**taf4 (Transcription initiation factor TFIID subunit 4) in Schizosaccharomyces pombe**

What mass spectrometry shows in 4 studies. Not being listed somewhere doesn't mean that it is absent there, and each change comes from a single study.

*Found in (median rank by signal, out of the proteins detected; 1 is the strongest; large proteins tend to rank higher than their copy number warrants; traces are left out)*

• cultured cells  no. 1700 of 3000 (2 studies, 1500 to 1900)

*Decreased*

• phosphate starvation for 12 h vs phosphate-replete medium, in culture medium of Schizosaccharomyces pombe cells grown in defined synthetic medium for 12 h: 1.6× (n=3)

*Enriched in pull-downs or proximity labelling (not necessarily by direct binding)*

• Ino80-3HA pull-down vs untagged control, in anti-HA pull-downs from fission yeast cells: quantified only in Ino80-HA bait (n=3)